== Q6YIY0 (Gag protein) in Mus musculus ==

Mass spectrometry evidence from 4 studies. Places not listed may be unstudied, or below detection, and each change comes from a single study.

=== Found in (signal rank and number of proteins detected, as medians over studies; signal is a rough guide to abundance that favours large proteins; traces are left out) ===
- sperm | rank 2400 of 4200 (1 study)
- hepatoma cells | rank 4300 of 8600 (1 study)
- fibroblasts | rank 4300 of 7900 (1 study)
- thalamus | rank 6000 of 8800 (1 study)